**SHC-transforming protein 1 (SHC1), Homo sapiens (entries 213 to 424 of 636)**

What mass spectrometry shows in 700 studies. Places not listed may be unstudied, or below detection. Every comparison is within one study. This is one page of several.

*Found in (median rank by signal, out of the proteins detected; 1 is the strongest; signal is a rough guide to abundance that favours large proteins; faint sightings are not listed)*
- MelJuSo cells	rank 2800 of 6700 (1 study)
- Burkitt lymphoma tumor	rank 2400 of 4900 (1 study)
- T47D cells	rank 2600 of 5600 (5 studies, 1800 to 3800)
- blood platelets	rank 2200 of 4100 (1 study)
- HGEK-16 gingival keratinocytes (Homo sapiens with Aggregatibacter aphrophilus with Aggregatibacter actinomycetemcomitans)	rank 2000 of 3300 (1 study)
- H4 cells	rank 2500 of 5100 (1 study)
- A375R cells	rank 2600 of 5600 (1 study)
- MDA-MB-231 cells	rank 2700 of 6000 (18 studies, middle half 2300 to 3200)
- SK-HEP-1 cells	rank 2100 of 3600 (1 study)
- HGEK-16 gingival keratinocytes (Homo sapiens with Aggregatibacter actinomycetemcomitans)	rank 2000 of 3300 (1 study)
- OPM-2 cells	rank 3200 of 8100 (1 study)
- OKF6/TERT1 cells	rank 2300 of 4100 (1 study)
- keratinocytes	rank 2300 of 4200 (3 studies, 2200 to 3100)
- SW620 cells	rank 2900 of 6800 (3 studies, 790 to 3700)
- LM3 cells	rank 2600 of 5300 (1 study)
- SK-N-SH cells	rank 2000 of 3300 (1 study)
- HT-29 cells	rank 3200 of 8300 (4 studies, 3000 to 3400)
- gastric cancer cell lines	rank 3100 of 7500 (1 study)
- COR-L24 cells	rank 3300 of 8500 (1 study)
- KGN cells	rank 2300 of 4100 (3 studies, 2000 to 2500)
- HEL92.1.7 cells	rank 2700 of 5800 (1 study)
- THP-1 cells	rank 2600 of 5500 (12 studies, middle half 2200 to 3100)
- NCI-H292 cells	rank 2700 of 6000 (1 study)
- astrocytes	rank 2500 of 4800 (2 studies, 2100 to 2900)
- OCI-AML2 cells	rank 2600 of 5200 (2 studies)
- MFM223 and MDA-MB-231 cells	rank 3000 of 6900 (1 study)
- MEL202 R625G-DEG cells	rank 3200 of 7900 (1 study)
- TT cells	rank 3300 of 8100 (1 study)
- HFFF-TERT fibroblasts	rank 3000 of 6900 (2 studies, 2300 to 3700)
- intestinal organoid monolayers (Homo sapiens with microbial community)	rank 2900 of 6300 (1 study)
- PLB-985 cells	rank 2800 of 5900 (1 study)
- iPSC-derived midbrain progenitor cells	rank 3000 of 6700 (1 study)
- HFFF-TERT fibroblasts (Homo sapiens with Vaccinia virus)	rank 3000 of 6900 (2 studies, 2300 to 3800)
- skin	rank 2300 of 4100 (2 studies, 2100 to 2600)
- H441 cells	rank 3200 of 7700 (2 studies, 3000 to 3400)
- PEO1 cells	rank 2900 of 6300 (1 study)
- platelets	rank 2200 of 3500 (2 studies, 1900 to 2400)
- paraganglioma	rank 2200 of 3500 (1 study)
- tumor	rank 2900 of 6200 (1 study)
- NIH:OVCAR-3 cells	rank 2600 of 4900 (1 study)
- NCI-H1975 cells	rank 3300 of 7900 (1 study)
- OVCAR-3 cells	rank 3400 of 8700 (2 studies, 2900 to 3900)
- THP-1 macrophages	rank 2800 of 5500 (7 studies, 2100 to 4500)
- astrocytes (Homo sapiens with Severe acute respiratory syndrome coronavirus 2)	rank 2800 of 5600 (1 study)
- memory T cells	rank 2800 of 5500 (1 study)
- SK-OV-3 cells	rank 2500 of 4400 (2 studies, 2000 to 2900)
- MDA-MB-468 cells	rank 3900 of 11000 (1 study)
- monocytes	rank 2300 of 3900 (1 study)
- colorectal adenoma	rank 3000 of 6300 (2 studies, 2300 to 3600)
- prostate cancer cells	rank 3700 of 9600 (1 study)
- LPS141 cells	rank 3000 of 6600 (1 study)
- UPMM3 cells	rank 2100 of 3200 (1 study)
- HGEK-16 gingival keratinocytes	rank 2100 of 3100 (1 study)
- QBI-293 cells	rank 3100 of 7000 (1 study)
- ML-2 cells	rank 2900 of 5800 (1 study)
- left ventricle	rank 3000 of 6200 (3 studies, 2700 to 4300)
- spleen	rank 2100 of 3200 (1 study)
- regulatory T cells	rank 2100 of 3100 (1 study)
- kidney tubulointerstitium	rank 3100 of 6800 (1 study)
- conventional CD4+ T cells	rank 2100 of 3000 (1 study)
- EGI-1 cells	rank 2900 of 5800 (1 study)
- HCT-15 cells	rank 2900 of 5900 (2 studies, 2700 to 3100)
- U-937 cells	rank 3000 of 6100 (4 studies, 600 to 3200)
- umbilical vein endothelial cells	rank 2900 of 5600 (4 studies, 1300 to 3700)
- coronary artery smooth muscle cells	rank 2300 of 3600 (2 studies, 2100 to 2500)
- KM12 cells	rank 2800 of 5500 (2 studies, 2700 to 3000)
- coronary artery endothelial cells	rank 2600 of 4800 (2 studies, 2200 to 3100)
- OMM2.5 cells	rank 2200 of 3400 (1 study)
- lung tumor	rank 2900 of 5700 (4 studies, 2000 to 4400)
- placenta barrier model	rank 3200 of 7000 (1 study)
- BE(2)-C cells	rank 3300 of 7400 (1 study)
- MEG-01 cells	rank 3300 of 7300 (2 studies, 2900 to 3700)
- liver spheroids	rank 3000 of 5900 (1 study)
- D283 Med cells	rank 3800 of 9600 (1 study)
- colon organoids	rank 3400 of 7500 (1 study)
- 451Lu cells	rank 2400 of 4000 (1 study)
- naive T cells	rank 2900 of 5400 (1 study)
- monocyte-derived macrophages	rank 3000 of 5800 (4 studies, 2200 to 4400)
- Huh7 cells (Homo sapiens with MERS coronavirus)	rank 3200 of 6900 (1 study)
- THP-1 cells (Homo sapiens with Semliki Forest virus)	rank 2700 of 4900 (1 study)
- mobilized peripheral blood CD34+ cells	rank 3600 of 8300 (1 study)
- liver sinusoidal endothelial cells	rank 3200 of 6800 (1 study)
- mature monocyte-derived dendritic cells (Homo sapiens with human herpesvirus 1)	rank 2400 of 3800 (1 study)
- HCT116 cells	rank 3100 of 6300 (21 studies, middle half 2700 to 3200)
- DLD-1 cells	rank 3700 of 8900 (3 studies, 3700 to 3900)
- Huh7 cells	rank 3400 of 7400 (9 studies, middle half 2400 to 3600)
- induced pluripotent stem cells	rank 3500 of 7800 (11 studies, middle half 2400 to 4000)
- patient-derived tumoroids	rank 3200 of 6600 (1 study)
- bladder cancer cell lines	rank 2700 of 4900 (1 study)
- HFFF2 cells (Homo sapiens with Human betaherpesvirus 5)	rank 3300 of 6800 (1 study)
- MCF-7 cells	rank 3200 of 6700 (16 studies, middle half 2800 to 3800)
- LP-1 cells	rank 3600 of 8100 (1 study)
- RC-K8 cells	rank 3500 of 7800 (1 study)
- intermediate monocytes	rank 2500 of 4100 (1 study)
- LX-2 cells	rank 3400 of 7300 (2 studies, 2800 to 4000)
- epidermis of skin equivalent	rank 2400 of 3700 (1 study)
- occipital artery	rank 2600 of 4200 (1 study)
- H9 embryonic stem cells	rank 2700 of 4600 (1 study)
- GP2d cells	rank 3300 of 6700 (1 study)
- embryonic stem cells	rank 3400 of 7200 (5 studies, 2900 to 3400)
- peripheral blood mononuclear cells	rank 3100 of 6100 (4 studies, 2800 to 4000)
- HPNE cells	rank 2800 of 4900 (1 study)
- colon mucosa	rank 2800 of 4900 (1 study)
- astrocytes (Homo sapiens with Human immunodeficiency virus 1 with Severe acute respiratory syndrome coronavirus 2)	rank 3000 of 5600 (1 study)
- myoblasts	rank 2300 of 3400 (1 study)
- Ramos cells	rank 3300 of 6700 (2 studies, 3100 to 3500)
- HFFF-TERT fibroblasts (Homo sapiens with Human betaherpesvirus 5)	rank 3400 of 7000 (2 studies, 3200 to 3600)
- RS4;11 cells	rank 3100 of 5800 (1 study)
- OCI-Ly1 cells	rank 3600 of 7900 (1 study)
- PC-3 cells	rank 3500 of 7200 (6 studies, 1900 to 4500)
- GSC456 glioblastoma stem cells	rank 3400 of 7000 (1 study)
- LS1034 cells	rank 3600 of 7900 (1 study)
- lung microvascular endothelial cells	rank 2800 of 4600 (1 study)
- SK-MEL-2 cells	rank 3300 of 6600 (1 study)
- SW480 cells	rank 3400 of 6900 (7 studies, 870 to 4000)
- T-ALL cells	rank 3600 of 7500 (1 study)
- A549 cells (Homo sapiens with Influenza B virus)	rank 3000 of 5300 (1 study)
- LS174T cells	rank 3200 of 6000 (1 study)
- K029A cells	rank 3400 of 6600 (1 study)
- transplanted colon organoids	rank 2800 of 4700 (1 study)
- liver	rank 3000 of 5300 (10 studies, middle half 2700 to 3500)
- mature monocyte-derived dendritic cells (Homo sapiens with human herpesvirus 2)	rank 2600 of 3800 (1 study)
- adipocytes	rank 2500 of 3700 (2 studies, 2000 to 3000)
- SKM-1 cells	rank 3200 of 6000 (1 study)
- ARPE-19 cells	rank 3400 of 6600 (2 studies, 2700 to 4000)
- PNT1A cells	rank 3000 of 5300 (1 study)
- SU.86.86 cells	rank 3700 of 7900 (1 study)
- T2 cells	rank 2900 of 4700 (1 study)
- iPSC-derived cardiomyocytes	rank 3400 of 6500 (3 studies, 3300 to 4500)
- SUM159PT cells	rank 3200 of 5600 (5 studies, 1000 to 3600)
- blood neutrophils	rank 2800 of 4400 (4 studies, 2600 to 3000)
- HPAF-II cells	rank 3000 of 4900 (1 study)
- HaCaT cells (Homo sapiens with Human alphaherpesvirus 1)	rank 3200 of 5800 (1 study)
- peripheral blood leukemia cells	rank 3200 of 5800 (1 study)
- pancreatic stroma	rank 3100 of 5300 (1 study)
- AML cells	rank 3400 of 6300 (2 studies, 3300 to 3500)
- diffuse intrinsic pontine glioma cells	rank 2600 of 3800 (1 study)
- Capan-2 cells	rank 3000 of 4900 (1 study)
- DAOY cells	rank 3300 of 5900 (2 studies, 2600 to 4000)
- iPSC-derived neurons	rank 3500 of 6600 (3 studies, 3100 to 4500)
- SET-2 cells	rank 3300 of 5900 (1 study)
- MOLM-13 cells	rank 3700 of 7600 (2 studies, 3400 to 4000)
- ERα-CALUX cells	rank 3000 of 4700 (1 study)
- HK-2 cells (Homo sapiens with Severe acute respiratory syndrome coronavirus 2)	rank 2800 of 4300 (1 study)
- MV4-11 cells	rank 3600 of 7000 (4 studies, 2700 to 4200)
- low-grade serous ovarian carcinoma cell lines	rank 3200 of 5500 (1 study)
- KG-1a cells	rank 3300 of 6000 (1 study)
- colon cancer cells	rank 3400 of 6100 (1 study)
- proximal tubular epithelial cells	rank 3500 of 6400 (1 study)
- stem cell-derived cerebral organoids	rank 3200 of 5600 (1 study)
- Huh7 cells (Homo sapiens with Severe acute respiratory syndrome coronavirus 2)	rank 3800 of 7600 (1 study)
- IMR-90 cells	rank 3800 of 7500 (1 study)
- naive pluripotent stem cells	rank 2900 of 4300 (1 study)
- KM12L4a cells	rank 3300 of 5600 (1 study)
- LNCaP cells	rank 3500 of 6400 (4 studies, 2800 to 4400)
- Jurkat cells	rank 3800 of 7500 (7 studies, 2600 to 4800)
- exocrine pancreas parenchyma	rank 3400 of 5900 (1 study)
- primary hepatocytes	rank 3200 of 5400 (2 studies, 3200 to 3300)
- hESC-derived organoids	rank 3800 of 7200 (1 study)
- BT-474 cells	rank 3500 of 6100 (3 studies, 2300 to 3700)
- NCI-H660 cells	rank 4300 of 9500 (1 study)
- skull bone marrow	rank 2900 of 4300 (1 study)
- T cells	rank 3200 of 5300 (2 studies, 3000 to 3500)
- mammary epithelial and breast cancer cell lines	rank 2900 of 4300 (1 study)
- renal proximal tubular epithelial cells	rank 3900 of 7500 (1 study)
- leukemic stem/progenitor cells	rank 4000 of 7800 (1 study)
- pancreatic tumor	rank 4100 of 8200 (2 studies, 4000 to 4100)
- AGS cells	rank 3200 of 5300 (3 studies, 3100 to 3400)
- tonsil	rank 3200 of 5000 (1 study)
- ovarian tumor	rank 3900 of 7300 (3 studies, 3700 to 4100)
- germinal vesicle oocytes	rank 3500 of 6000 (1 study)
- Flp-In T-REx 293 cells	rank 4200 of 8300 (1 study)
- N/TERT-1 keratinocytes	rank 3800 of 6900 (1 study)
- blastocyst	rank 3500 of 5800 (1 study)
- right atrium	rank 3300 of 5200 (1 study)
- LM2 cells	rank 4000 of 7400 (1 study)
- HFF-1 cells (Homo sapiens with Human betaherpesvirus 5)	rank 3300 of 5100 (1 study)
- exocrine pancreas	rank 3800 of 6700 (1 study)
- embryoid bodies	rank 3900 of 7200 (1 study)
- renal proximal tubular epithelial cells (Homo sapiens with BK polyomavirus)	rank 4000 of 7500 (1 study)
- microglia	rank 3900 of 7200 (1 study)
- pancreas	rank 3600 of 6200 (3 studies, 2100 to 3800)
- Merkel cell carcinoma xenograft tumor (Homo sapiens with Mus musculus)	rank 4800 of 11000 (1 study)
- SD-1 cells	rank 3500 of 5700 (1 study)
- HMC3 cells	rank 4200 of 8100 (2 studies, 3200 to 5200)
- HepG2 cells	rank 4200 of 8200 (9 studies, middle half 3800 to 4800)
- pancreatic neuroendocrine neoplasm	rank 3900 of 7000 (1 study)
- UM-UC-3 cells	rank 3400 of 5200 (1 study)
- iPSC-derived microglia	rank 3800 of 6700 (2 studies, 3200 to 4500)
- kidney	rank 3700 of 6400 (1 study)
- A549 cells (Homo sapiens with Human adenovirus C serotype 5)	rank 3500 of 5600 (1 study)
- Calu-3 cells (Homo sapiens with Severe acute respiratory syndrome coronavirus 2)	rank 4100 of 7400 (3 studies, 3800 to 4800)
- Ewing sarcoma xenograft tumors (Homo sapiens with Mus musculus)	rank 3500 of 5600 (1 study)
- KYSE-270 cells	rank 4300 of 8300 (1 study)
- mammary xenograft tumor (Homo sapiens with Mus musculus)	rank 4300 of 8300 (1 study)
- breast	rank 3800 of 6600 (2 studies, 3200 to 4500)
- lymphoma cell lines	rank 4500 of 9100 (1 study)
- hepatic stellate cells	rank 3800 of 6400 (1 study)
- OVCAR-8 cells	rank 3800 of 6300 (2 studies, 3100 to 4500)
- EOL-1 cells	rank 3600 of 5900 (1 study)
- GAMG cells	rank 4000 of 7000 (2 studies, 3600 to 4400)
- Caco-2 cells (Homo sapiens with Severe acute respiratory syndrome coronavirus 2)	rank 3800 of 6300 (2 studies, 2600 to 5000)
- HEK293T cells	rank 4100 of 7200 (16 studies, middle half 3600 to 4300)
- choroid plexus organoids	rank 3900 of 6300 (1 study)
- induced neurons	rank 4000 of 6900 (2 studies, 2900 to 5100)
- 293T cells (Homo sapiens with Severe acute respiratory syndrome coronavirus 2)	rank 4200 of 7600 (1 study)
- TIG-3 cells	rank 4000 of 6700 (1 study)
- 293T cells	rank 4200 of 7600 (1 study)
- HPAC cells	rank 3800 of 6100 (1 study)
- KG-1 cells	rank 3800 of 6000 (1 study)
- HL-60 cells	rank 3800 of 5800 (2 studies, 3600 to 3900)
- pancreatic islets	rank 3800 of 5800 (2 studies, 2700 to 4800)